== Protein content of left ventricular heart tissue from normobaric-ventilated piglets [1-293 of 3522] ==

Anaesthetised piglets were ventilated at normal pressure with 30% inspired oxygen and their left ventricles taken for whole-tissue proteomics. Each sample was split by detergent extraction into a myofilament-rich pellet and a soluble fraction, and the two were measured and combined per animal. These animals are the reference group for a hyperbaric oxygen experiment on cardiac mitochondria.

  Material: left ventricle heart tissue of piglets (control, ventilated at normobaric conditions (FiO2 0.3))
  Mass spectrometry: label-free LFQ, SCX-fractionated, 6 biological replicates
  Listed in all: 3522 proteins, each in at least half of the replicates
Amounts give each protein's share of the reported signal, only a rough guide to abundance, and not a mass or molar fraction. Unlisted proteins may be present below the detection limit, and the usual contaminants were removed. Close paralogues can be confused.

rank	symbol	accession	name	abundance (%)
1	LDHB/LDHC	P00336	L-lactate dehydrogenase B chain	1.7
2	HBA	P01965	Hemoglobin subunit alpha	1.7
3	MYH7	P79293	Myosin-7	1.7
4	MYL2	Q8MHY0	MYL2	1.6
5	ACTC1	B6VNT8	Actin alpha cardiac muscle 1 (Actin, alpha cardiac muscle 1) (Cardiac muscle alpha actin 1)	1.5
6	HBB	P02067	Hemoglobin subunit beta	1.3
7	MYL3	F1SNW4	Myosin light chain 3	1.2
8	MDH2	P00346	Malate dehydrogenase, mitochondrial	1.2
9	MB	P02189	Myoglobin	1.2
10	CKM	Q5XLD3	Creatine kinase M-type	1.1
11	K7GLT8	K7GLT8	ATP synthase subunit beta (EC 7.1.2.2)	1.1
12	ENO3	Q1KYT0	Beta-enolase	0.87
13	GAPDH	P00355	Glyceraldehyde-3-phosphate dehydrogenase	0.85
14	IDH2	P33198	Isocitrate dehydrogenase [NADP], mitochondrial	0.74
15	ATP5F1A	P80021	ATP synthase F(1) complex subunit alpha, mitochondrial	0.73
16	ALB	P08835	Albumin	0.7
17	CRYAB	Q7M2W6	Alpha-crystallin B chain	0.69
18	TPM1	A0A287BHM1	Tropomyosin 1	0.68
19	MDH1	P11708	Malate dehydrogenase, cytoplasmic	0.66
20	MYBPC3	A0A5G2QJR5	Myosin binding protein C3	0.66
21	SLC25A4	A0A286ZIE8	ADP/ATP translocase (ADP,ATP carrier protein)	0.65
22	H2AC20	F2Z5L5	Histone H2A	0.65
23	TNNT2	I3LS66	Troponin T2, cardiac type	0.64
24	GOT2	P00506	Aspartate aminotransferase, mitochondrial	0.61
25	CKMT1	Q29577	Creatine kinase U-type, mitochondrial	0.61
26	COX6C	A1XQT2	Cytochrome c oxidase subunit 6C	0.58
27	TNNC1	P63317	Troponin C, slow skeletal and cardiac muscles	0.58
28	P62802	P62802	Histone H4	0.55
29	TPI1	Q29371	Triosephosphate isomerase	0.53
30	HSPB1	Q5S1U1	Heat shock protein beta-1	0.51
31	ACTN2	F1RHL9	Actinin alpha 2 (Alpha-actinin-2 isoform 1)	0.51
32	SLC25A3	A0A5G2Q9K8	Solute carrier family 25 member 3 (Phosphate carrier protein, mitochondrial) (Phosphate transport protein)	0.51
33	COX5A	F1SJ34	Cytochrome c oxidase subunit 5A, mitochondrial (Cytochrome c oxidase polypeptide Va)	0.5
34	P01846	P01846	Ig lambda chain C region	0.5
35	MYH2	Q9TV63	Myosin-2	0.49
36	ACO2	F1SRC5	Aconitate hydratase, mitochondrial (Aconitase) (EC 4.2.1.3)	0.47
37	PKM	A0A287ANB3	Pyruvate kinase (EC 2.7.1.40)	0.46
38	UQCRC2	A0A5G2REY8	Ubiquinol-cytochrome c reductase core protein 2	0.45
39	CYCS	P62895	Cytochrome c	0.45
40	ALDOA	A0A286ZYX8	Fructose-bisphosphate aldolase (EC 4.1.2.13)	0.44
41	CSRP3	F6Q6A7	Cysteine and glycine rich protein 3	0.44
42	DHRS4	Q8WNV7	Dehydrogenase/reductase SDR family member 4	0.43
43	ATP5PB	A0A5G2RAC9	ATP synthase subunit b	0.43
44	ATP5F1D	A0A286ZYL7	ATP synthase F1 subunit delta	0.43
45	A0A287BAB3	A0A287BAB3	Ig-like domain-containing protein	0.41
46	ATP5PF	P13618	ATP synthase peripheral stalk subunit F6, mitochondrial	0.4
47	ETFA	A0A287A4T2	Electron transfer flavoprotein subunit alpha (Alpha-ETF)	0.39
48	PEBP1	F1RKG8	Phosphatidylethanolamine-binding protein 1	0.38
49	MT-CO2	P50667	Cytochrome c oxidase subunit 2	0.37
50	H1-3	A0A5G2QML3	Histone H2B	0.37
51	PYGB	A0A287AL55	Alpha-1,4 glucan phosphorylase (EC 2.4.1.1)	0.37
52	SRL	F1RK48	Sarcalumenin (Sarcalumenin isoform X1)	0.37
53	A0A5G2QRW3	A0A5G2QRW3	deleted	0.36
54	ATP2A2	P11607	Sarcoplasmic/endoplasmic reticulum calcium ATPase 2	0.36
55	HADHB	A0A5G2QGB1	Hydroxyacyl-CoA dehydrogenase trifunctional multienzyme complex subunit beta	0.36
56	GOT1	P00503	Aspartate aminotransferase, cytoplasmic	0.35
57	DES/NEFM	P02540	Desmin	0.35
58	PRDX3	A0A5G2QKD9	Peroxiredoxin 3	0.34
59	HADH	P00348	Hydroxyacyl-coenzyme A dehydrogenase, mitochondrial	0.33
60	CS	P00889	Citrate synthase, mitochondrial	0.33
61	COX4I1	Q95283	Cytochrome c oxidase subunit 4 isoform 1, mitochondrial	0.33
62	TPM3	A0A5G2RJ89	Tropomyosin 3	0.33
63	TMSB4	Q95274	Thymosin beta-4	0.32
64	ATP5MK	F1RFD4	ATP synthase membrane subunit K, mitochondrial	0.32
65	PGAM2	B5KJG2	Phosphoglycerate mutase (EC 5.4.2.11) (EC 5.4.2.4)	0.31
66	IDH3A	P56471	Isocitrate dehydrogenase [NAD] subunit alpha, mitochondrial	0.3
67	FABP3	O02772	Fatty acid-binding protein, heart	0.3
68	MYOZ2	Q1AG08	Calsarcin 1 (Myozenin-2)	0.3
69	ACADL	P79274	Long-chain specific acyl-CoA dehydrogenase, mitochondrial	0.29
70	UQCRC1	F1SKM0	Ubiquinol-cytochrome c reductase core protein 1	0.29
71	ATP5F1C	A0A287AHM1	ATP synthase subunit gamma	0.29
72	SOD1	P04178	Superoxide dismutase [Cu-Zn]	0.29
73	HSPB6	A0A287AQR8	Heat shock protein family B (small) member 6	0.28
74	NDUFA4	I3LJI1	Cytochrome c oxidase subunit NDUFA4 (NDUFA4 mitochondrial complex associated)	0.28
75	ATP5PO	Q2EN81	ATP synthase peripheral stalk subunit OSCP, mitochondrial	0.28
76	COX7A1	Q8SPJ9	Cytochrome c oxidase subunit 7A1, mitochondrial	0.27
77	DLAT	A0A5G2QK83	Acetyltransferase component of pyruvate dehydrogenase complex (EC 2.3.1.12)	0.27
78	ATP5MG	A0A287A725	ATP synthase subunit	0.26
79	HSPE1	F1SMZ6	10 kDa heat shock protein, mitochondrial (10 kDa chaperonin) (Chaperonin 10)	0.26
80	A0A5G2QU59	A0A5G2QU59	deleted	0.26
81	MYH6	A0A286ZXE3	Myosin heavy chain 6	0.26
82	UBA52	F1S911	Ubiquitin-ribosomal protein eL40 fusion protein (Ubiquitin A-52 residue ribosomal protein fusion product 1)	0.26
83	ACTA1	P68137	Actin, alpha skeletal muscle	0.26
84	ATP5MF	Q95339	ATP synthase F(0) complex subunit f, mitochondrial	0.26
85	COX5B	Q5S3G4	Cytochrome c oxidase subunit 5B, mitochondrial	0.25
86	ENO1	A0A287A8S8	phosphopyruvate hydratase (EC 4.2.1.11) (2-phospho-D-glycerate hydro-lyase)	0.25
87	NDUFA8	F1SLR1	NADH dehydrogenase [ubiquinone] 1 alpha subcomplex subunit 8 (Complex I-19kD) (NADH-ubiquinone oxidoreductase 19 kDa subunit)	0.25
88	AKR1B1	P80276	Aldo-keto reductase family 1 member B1	0.25
89	SOD2	P28768	Superoxide dismutase [Mn], mitochondrial	0.25
90	YWHAE	A0A287A2R9	Tyrosine 3-monooxygenase/tryptophan 5-monooxygenase activation protein epsilon	0.25
91	PGK1	Q7SIB7	Phosphoglycerate kinase 1	0.24
92	HSPD1	A0A287ATN8	60 kDa heat shock protein, mitochondrial (EC 5.6.1.7) (60 kDa chaperonin) (Chaperonin 60) (Heat shock protein 60)	0.24
93	MYOM1	A0A5K1VE56	Myomesin 1 (Myomesin-1 isoform b)	0.24
94	CYC1	A0A287AZF9	Cytochrome c1 (Cytochrome c1, heme protein, mitochondrial)	0.24
95	PDHB	F1SGH5	Pyruvate dehydrogenase E1 component subunit beta (EC 1.2.4.1)	0.23
96	FH	P10173	Fumarate hydratase, mitochondrial	0.23
97	PGM1	F1S814	Phosphoglucomutase 1	0.23
98	YWHAZ	A0A480PLY3	14-3-3 protein zeta/delta (14-3-3zeta) (Tyrosine 3-monooxygenase/tryptophan 5-monooxygenase activation protein zeta)	0.23
99	NME1	A0A287AS29	Nucleoside diphosphate kinase (EC 2.7.4.6)	0.22
100	DBI	P12026	Acyl-CoA-binding protein	0.22
101	ACTG1	I3LVD5	Actin gamma 1 (Actin, cytoplasmic 2)	0.22
102	TUBA1B	Q2XVP4	Tubulin alpha-1B chain	0.22
103	ACADVL	F1ST43	Acyl-CoA dehydrogenase very long chain	0.22
104	SLC25A11	F1RFX9	Mitochondrial 2-oxoglutarate/malate carrier protein	0.21
105	COL1A1	A0A287BLD2	Collagen type I alpha 1 chain	0.21
106	COQ8A	A0A286ZK64	Coenzyme Q8A	0.21
107	GATD3	I3LJ05	Glutamine amidotransferase class 1 domain containing 3	0.21
108	VDAC2	Q9MZ15	Non-selective voltage-gated ion channel VDAC2	0.21
109	ATP5ME	Q9MYT8	ATP synthase F(0) complex subunit e, mitochondrial	0.2
110	PCP4	A0A286ZI58	Purkinje cell protein 4	0.2
111	ACAA2	D0G0B3	3-ketoacyl-CoA thiolase, mitochondrial (Acetyl-CoA acyltransferase 2) (Acetyl-Coenzyme A acyltransferase 2)	0.2
112	F1SEN8	F1SEN8	deleted	0.2
113	COX6A2	A0A287AEB7	Cytochrome c oxidase subunit (Cytochrome c oxidase polypeptide VIa)	0.2
114	HADHA	Q29554	Trifunctional enzyme subunit alpha, mitochondrial	0.2
115	CRIP2	A0A287BI70	Cysteine rich protein 2	0.2
116	TPM2	F1SG00	Tropomyosin 2	0.2
117	NDUFV2	A0A287BG40	NADH dehydrogenase [ubiquinone] flavoprotein 2, mitochondrial (NADH-ubiquinone oxidoreductase 24 kDa subunit)	0.19
118	SDHA	Q0QF01	Succinate dehydrogenase [ubiquinone] flavoprotein subunit, mitochondrial	0.19
119	UQCRFS1	F1RNZ1	Ubiquinol-cytochrome c reductase, Rieske iron-sulfur polypeptide 1	0.19
120	ECHS1	A0A287AA21	Enoyl-CoA hydratase, mitochondrial (Enoyl-CoA hydratase, short chain 1)	0.19
121	MYOM2	A0A5G2QZI7	Myomesin 2	0.19
122	ETFB	Q6UAQ8	Electron transfer flavoprotein subunit beta	0.19
123	NDUFB10	I3LDC3	NADH dehydrogenase [ubiquinone] 1 beta subcomplex subunit 10 (Complex I-PDSW) (NADH-ubiquinone oxidoreductase PDSW subunit)	0.18
124	CYB5R1	A0A286ZXF1	cytochrome-b5 reductase (EC 1.6.2.2)	0.18
125	LDB3	A0A287AM97	LIM domain binding 3	0.18
126	DLST	Q9N0F1	Dihydrolipoyllysine-residue succinyltransferase component of 2-oxoglutarate dehydrogenase complex, mitochondrial	0.18
127	ATP5PD	A0A287B4I0	ATP synthase subunit d, mitochondrial	0.17
128	PDHA1	P29804	Pyruvate dehydrogenase E1 component subunit alpha, somatic form, mitochondrial	0.17
129	LOC106504545	F1SCC9	Serpin domain-containing protein	0.17
130	NDUFB9	K7GSE5	NADH dehydrogenase [ubiquinone] 1 beta subcomplex subunit 9 (Complex I-B22) (NADH-ubiquinone oxidoreductase B22 subunit)	0.17
131	COX6B	F1RLH7	Cytochrome c oxidase subunit	0.17
132	PGAM1	A0A287AJQ2	Phosphoglycerate mutase (EC 5.4.2.11) (EC 5.4.2.4)	0.17
133	NDUFS6	F1S031	NADH dehydrogenase [ubiquinone] iron-sulfur protein 6, mitochondrial	0.17
134	EEF1A2	A0A5G2QNU4	Elongation factor 1-alpha	0.17
135	HSPA8	F1S9Q3	Heat shock protein family A (Hsp70) member 8	0.17
136	NDUFS1	A0A287ARY3	NADH-ubiquinone oxidoreductase 75 kDa subunit, mitochondrial	0.16
137	TF	P09571	Serotransferrin	0.16
138	TUBB4B	A0A5G2QGK1	Tubulin beta chain	0.16
139	SDHB	Q007T0	Succinate dehydrogenase [ubiquinone] iron-sulfur subunit, mitochondrial	0.16
140	S100A1	K7GQ50	Protein S100-A1 (S-100 protein alpha chain) (S-100 protein subunit alpha) (S100 calcium-binding protein A1)	0.16
141	OGDH	A0A286ZV48	oxoglutarate dehydrogenase (succinyl-transferring) (EC 1.2.4.2)	0.16
142	PHB2	A0A287B037	Prohibitin	0.16
143	NDUFB3	A0A287AS93	NADH dehydrogenase [ubiquinone] 1 beta subcomplex subunit 3 (Complex I-B12) (NADH-ubiquinone oxidoreductase B12 subunit)	0.16
144	SPAG8	A0A287BA79	Sperm associated antigen 8	0.16
145	APOA1	P18648	Apolipoprotein A-I	0.16
146	PDLIM5	A0A287A3D2	PDZ and LIM domain 5	0.15
147	SUCLA2	O97580	Succinate--CoA ligase [ADP-forming] subunit beta, mitochondrial	0.15
148	ORM1	F1SN68	Alpha-1-acid glycoprotein	0.15
149	NEBL	A0A287AHR6	Nebulette	0.15
150	ANXA5	F2Z5C1	Annexin	0.15
151	VIM	P02543	Vimentin	0.15
152	HSD17B10	K7GP28	Hydroxysteroid 17-beta dehydrogenase 10	0.15
153	OXCT1	Q29551	Succinyl-CoA:3-ketoacid coenzyme A transferase 1, mitochondrial	0.15
154	NDUFB4	A0A5G2QVR1	NADH dehydrogenase [ubiquinone] 1 beta subcomplex subunit 4 (Complex I-B15) (NADH-ubiquinone oxidoreductase B15 subunit)	0.15
155	FHL2	A0A287AH53	Four and a half LIM domains 2	0.14
156	RENBP	P17560	N-acylglucosamine 2-epimerase	0.14
157	NDUFA10	F1SIS9	NADH dehydrogenase [ubiquinone] 1 alpha subcomplex subunit 10, mitochondrial	0.14
158	PHPT1	P59083	14 kDa phosphohistidine phosphatase	0.14
159	LGALS1	Q49I35	Galectin-1	0.14
160	GPD1L	A0A5G2QYS6	Glycerol-3-phosphate dehydrogenase	0.14
161	HSDL2	A0A5G2R0Z8	Hydroxysteroid dehydrogenase like 2	0.14
162	PLN	P61013	Phospholamban	0.14
163	CDH13	A8D737	Cadherin-13 (Cadherin-13 isoform 1 preproprotein) (T-cadherin)	0.13
164	FLNC	F1SMN5	Filamin C (Filamin-C isoform X4) (Filamin-C isoform a)	0.13
165	PARK7	Q0R678	protein deglycase (EC 3.5.1.124) (Maillard deglycase) (Parkinsonism-associated deglycase) (Protein DJ-1) (Protein/nucleic acid deglycase DJ-1)	0.13
166	SPTAN1	A0A287AMR4	Spectrin alpha, non-erythrocytic 1	0.13
167	MYH7B	A0A287B9S1	Myosin heavy chain 7B	0.13
168	AHNAK	A0A287A608	AHNAK nucleoprotein	0.13
169	FKBP1A	Q2VTP6	peptidylprolyl isomerase (EC 5.2.1.8)	0.13
170	UQCRH	F1S3W0	Cytochrome b-c1 complex subunit 6	0.13
171	PFKM	Q2HYU2	ATP-dependent 6-phosphofructokinase, muscle type	0.13
172	MT-CO1	O79876	Cytochrome c oxidase subunit 1	0.13
173	TUFM	F1RFI1	Elongation factor Tu	0.13
174	TUBB	Q767L7	Tubulin beta chain	0.13
175	ACTN4	F1RI39	Actinin alpha 4 (Alpha-actinin-4 isoform X1) (Alpha-actinin-4 isoform X3)	0.12
176	AK1	P00571	Adenylate kinase isoenzyme 1	0.12
177	APOB	A0A5G2RKR8	Apolipoprotein B	0.12
178	ACOT13	F1RUE0	Acyl-CoA thioesterase 13	0.12
179	NNT	F1SMG3	proton-translocating NAD(P)(+) transhydrogenase (EC 7.1.1.1)	0.12
180	NDUFAB1	A0A287AAR5	Acyl carrier protein	0.12
181	TPM2	A0A287AN33	Tropomyosin 2	0.12
182	DLD	P09623	Dihydrolipoyl dehydrogenase, mitochondrial	0.12
183	SUCLG1	O19069	Succinate--CoA ligase [ADP/GDP-forming] subunit alpha, mitochondrial	0.12
184	NDUFS3	A0A286ZNN4	NADH dehydrogenase [ubiquinone] iron-sulfur protein 3, mitochondrial (Complex I-30kD) (NADH-ubiquinone oxidoreductase 30 kDa subunit)	0.12
185	NME2	Q2EN76	Nucleoside diphosphate kinase B	0.12
186	CASQ2	O18934	Calsequestrin-2	0.12
187	HSPA6	Q04967	Heat shock 70 kDa protein 6	0.12
188	HSP90AA1	O02705	Heat shock protein HSP 90-alpha	0.12
189	F1SAK7	F1SAK7	ATP synthase subunit	0.12
190	A0A287AP70	A0A287AP70	ATP synthase membrane subunit 6.8PL	0.12
191	F1RG45	F1RG45	deleted	0.12
192	VDAC1	Q9MZ16	Non-selective voltage-gated ion channel VDAC1	0.11
193	ITGA9	A0A5G2R159	Integrin subunit alpha 9	0.11
194	MARCKS	A0A287BRL8	Myristoylated alanine rich protein kinase C substrate (Myristoylated alanine-rich C-kinase substrate)	0.11
195	A0A5G2QXT5	A0A5G2QXT5	Ig-like domain-containing protein	0.11
196	IDH3B	Q1G1K7	Isocitrate dehydrogenase	0.11
197	MRPS36	A0A287B719	Mitochondrial ribosomal protein S36	0.11
198	A0A480ZBJ4	A0A480ZBJ4	deleted	0.11
199	PRDX6	Q9TSX9	Peroxiredoxin-6	0.11
200	ADIPOQ	Q6PP07	Adiponectin (Adiponectin, C1Q and collagen domain containing)	0.11
201	NDUFA5	A0A287BAW0	NADH dehydrogenase [ubiquinone] 1 alpha subcomplex subunit 5 (Complex I subunit B13) (Complex I-13kD-B) (NADH-ubiquinone oxidoreductase 13 kDa-B subunit)	0.11
202	A0A286ZRB3	A0A286ZRB3	deleted	0.11
203	HSPA9	F1RGJ3	Stress-70 protein, mitochondrial (75 kDa glucose-regulated protein) (Heat shock 70 kDa protein 9)	0.11
204	NDUFC2	A0A480JRW3	NADH dehydrogenase [ubiquinone] 1 subunit C2	0.11
205	NDUFV1	F1RVN1	NADH dehydrogenase [ubiquinone] flavoprotein 1, mitochondrial (EC 7.1.1.2)	0.11
206	OPN4	A0A286ZLT8	Opsin 4	0.1
207	NDUFA2	F1RGE3	NADH dehydrogenase [ubiquinone] 1 alpha subcomplex subunit 2	0.1
208	ACADM	P41367	Medium-chain specific acyl-CoA dehydrogenase, mitochondrial	0.1
209	NDUFV3	A0A287AWH6	NADH dehydrogenase [ubiquinone] flavoprotein 3, mitochondrial (Complex I-9kD) (NADH-ubiquinone oxidoreductase 9 kDa subunit)	0.1
210	UQCR10	Q2EN79	Complex III subunit 9	0.1
211	NDUFA12	F1SQP4	NADH dehydrogenase [ubiquinone] 1 alpha subcomplex subunit 12	0.1
212	SLC25A6	Q6QRN9	ADP/ATP translocase 3	0.1
213	SUCLG2	P53590	Succinate--CoA ligase [GDP-forming] subunit beta, mitochondrial	0.1
214	COQ9	A0A5G2QS58	Ubiquinone biosynthesis protein	0.1
215	PDIA3	F6QA08	Protein disulfide-isomerase (EC 5.3.4.1)	0.1
216	ETFDH	P55931	Electron transfer flavoprotein-ubiquinone oxidoreductase, mitochondrial	0.1
217	IMMT	A0A287AMM6	MICOS complex subunit MIC60 (Mitofilin)	0.099
218	AK2	A0A287AH85	Adenylate kinase 2, mitochondrial (AK 2) (EC 2.7.4.3) (ATP-AMP transphosphorylase 2) (ATP:AMP phosphotransferase) (Adenylate monophosphate kinase)	0.099
219	PPIA	P62936	Peptidyl-prolyl cis-trans isomerase A	0.099
220	A0A286ZVQ0	A0A286ZVQ0	Uncharacterized protein	0.098
221	UGGT1	A0A5G2RD08	UDP-glucose glycoprotein glucosyltransferase 1	0.098
222	ANXA6	F1S0V3	Annexin	0.098
223	HSP90AB1	F1RQU2	Heat shock protein 90 alpha family class B member 1	0.098
224	PPP2R1A	P54612	Serine/threonine-protein phosphatase 2A 65 kDa regulatory subunit A alpha isoform	0.097
225	SLC25A12	A0A5G2QQF8	Solute carrier family 25 member 12	0.097
226	OBSCN	A0A5G2QZ79	Obscurin, cytoskeletal calmodulin and titin-interacting RhoGEF	0.097
227	TNNC2	P02587	Troponin C, skeletal muscle	0.097
228	CSE1L	I3LPP4	Exportin-2 (Chromosome segregation 1-like protein) (Importin-alpha re-exporter)	0.094
229	NDUFB8	F1RWL7	NADH dehydrogenase [ubiquinone] 1 beta subcomplex subunit 8, mitochondrial (Complex I-ASHI) (NADH-ubiquinone oxidoreductase ASHI subunit)	0.094
230	AK3	F1SK45	GTP:AMP phosphotransferase AK3, mitochondrial (EC 2.7.4.10) (Adenylate kinase 3) (AK 3) (Adenylate kinase 3 alpha-like 1)	0.092
231	ACSL1	A0A287BM44	Long-chain-fatty-acid--CoA ligase (EC 6.2.1.15) (EC 6.2.1.3) (Acyl-CoA synthetase) (Long-chain acyl-CoA synthetase)	0.092
232	NDUFA6	F1SJP6	NADH dehydrogenase [ubiquinone] 1 alpha subcomplex subunit 6 (Complex I-B14) (NADH-ubiquinone oxidoreductase B14 subunit)	0.091
233	CAMK2B	A0A5G2QQK7	calcium/calmodulin-dependent protein kinase (EC 2.7.11.17)	0.091
234	A0A286ZVG7	A0A286ZVG7	deleted	0.091
235	NDUFS2	A0A5G2R3N7	NADH dehydrogenase [ubiquinone] iron-sulfur protein 2, mitochondrial (Complex I-49kD) (NADH-ubiquinone oxidoreductase 49 kDa subunit)	0.091
236	ANXA2	P19620	Annexin A2	0.089
237	IDH3G	F1S297	Isocitrate dehydrogenase	0.087
238	NDUFB11	A0A287BMW6	NADH dehydrogenase [ubiquinone] 1 beta subcomplex subunit 11, mitochondrial (Complex I-ESSS) (NADH-ubiquinone oxidoreductase ESSS subunit)	0.086
239	SERPINA3-2	A0A287B9R5	Serpin domain-containing protein	0.086
240	NIPSNAP2	A0A287ABB8	Nipsnap homolog 2	0.085
241	ADHFE1	F1RTZ1	Hydroxyacid-oxoacid transhydrogenase, mitochondrial (EC 1.1.99.24) (Alcohol dehydrogenase iron-containing protein 1)	0.084
242	FABP5	F6PVY0	Fatty acid binding protein 5	0.084
243	MT-ATP8	Q35914	ATP synthase F(0) complex subunit 8	0.084
244	VCL	P26234	Vinculin	0.083
245	A0A5G2RGI4	A0A5G2RGI4	UBC core domain-containing protein	0.081
246	NDUFA9	A0A287AE88	NADH:ubiquinone oxidoreductase subunit A9	0.081
247	F1STC5	F1STC5	Ig-like domain-containing protein	0.08
248	H2AZ2	B1PEY3	Histone H2A	0.079
249	CYB5A	P00172	Cytochrome b5	0.078
250	ALDH3A2	F1SDC7	Aldehyde dehydrogenase	0.078
251	UBE2D1	A0A287BBW3	UB2D1 (Ubiquitin conjugating enzyme E2 D1) (Ubiquitin-conjugating enzyme E2 D1 isoform 1)	0.078
252	ATP1B1	P05027	Sodium/potassium-transporting ATPase subunit beta-1	0.078
253	A0A287BKL4	A0A287BKL4	deleted	0.078
254	PDLIM1	F1SC51	PDZ and LIM domain 1	0.077
255	F1SU03	F1SU03	deleted	0.077
256	NCEH1	A0A287A310	Neutral cholesterol ester hydrolase 1 (Neutral cholesterol ester hydrolase 1 isoform b)	0.076
257	PRDX2	P52552	Peroxiredoxin-2	0.076
258	SORBS2	A0A287BKF4	Sorbin and SH3 domain containing 2	0.076
259	ATP1A1	P05024	Sodium/potassium-transporting ATPase subunit alpha-1	0.076
260	CAMK2D	Q95266	Calcium/calmodulin-dependent protein kinase type II subunit delta	0.076
261	F1SU55	F1SU55	deleted	0.076
262	HINT1	F1RKI3	Histidine triad nucleotide binding protein 1	0.075
263	VDAC3	Q29380	Non-selective voltage-gated ion channel VDAC3	0.075
264	I3LFU3	I3LFU3	Uncharacterized protein	0.075
265	GLRX5	F1SAR5	Glutaredoxin 5	0.074
266	DHRS11	F1S1B9	Dehydrogenase/reductase 11	0.074
267	MYL6	P60662	Myosin light polypeptide 6	0.074
268	C1QBP	A0A286ZUP1	Complement component 1 Q subcomponent-binding protein, mitochondrial	0.073
269	HPX	P50828	Hemopexin	0.073
270	ACSS1	A0A287B7Q9	propionate--CoA ligase (EC 6.2.1.17) (Propionate--CoA ligase)	0.072
271	BAG3	F1S415	BAG cochaperone 3	0.071
272	CFL2	Q5G6V9	Cofilin-2	0.069
273	A0A287A391	A0A287A391	Elongation factor 1-alpha	0.069
274	A0A5G2R8S6	A0A5G2R8S6	deleted	0.069
275	NDUFA13	F1S6Q1	NADH dehydrogenase [ubiquinone] 1 alpha subcomplex subunit 13	0.068
276	LDHA	P00339	L-lactate dehydrogenase A chain	0.068
277	CHCHD3	F1SNF6	Coiled-coil-helix-coiled-coil-helix domain containing 3 (MICOS complex subunit MIC19 isoform 2)	0.067
278	SDHC	D0VWV4	Succinate dehydrogenase cytochrome b560 subunit, mitochondrial	0.067
279	BDH1	F1SQX8	3-hydroxybutyrate dehydrogenase 1 (D-beta-hydroxybutyrate dehydrogenase, mitochondrial)	0.066
280	A0A286ZV66	A0A286ZV66	Ig-like domain-containing protein	0.066
281	PSME1	Q64L94	Proteasome activator complex subunit 1	0.066
282	NAA15	F1RRD3	N-alpha-acetyltransferase 15, NatA auxiliary subunit	0.066
283	SERPINB2	A0A287AND4	Serpin family B member 2	0.065
284	ANK2	A0A287AUI5	Ankyrin-2	0.065
285	FABP4/PMP2	O97788	Fatty acid-binding protein, adipocyte	0.065
286	CFL1	P10668	Cofilin-1	0.065
287	MICOS13	A1XQR7	MICOS complex subunit MIC13	0.064
288	TXN	P82460	Thioredoxin	0.064
289	NDUFB6	A0A480KM09	NADH dehydrogenase [ubiquinone] 1 beta subcomplex subunit 6 (Complex I-B17) (NADH-ubiquinone oxidoreductase B17 subunit)	0.064
290	LYPLA1	A0A5G2RCG0	palmitoyl-protein hydrolase (EC 3.1.2.22)	0.063
291	ACADSB	F1SED0	Acyl-CoA dehydrogenase short/branched chain	0.063
292	MYH3	A0A5G2QTZ6	Myosin heavy chain 3	0.062
293	SORBS1	A0A286ZJT5	Sorbin and SH3 domain containing 1	0.062

The most abundant proteins are what working cardiac muscle should contain: the sarcomere (MYH7, ventricular light chains MYL2 and MYL3, cardiac actin, troponins, MYBPC3), myoglobin and creatine kinase, and oxidative metabolism (MDH2, IDH2, ATP synthase subunits, ADP/ATP translocase, cytochrome c oxidase subunits). Hemoglobin, albumin and immunoglobulin chains are also near the top because the tissue holds blood. Skeletal-muscle myosin MYH2 may be partly assigned from peptides it shares with cardiac myosin.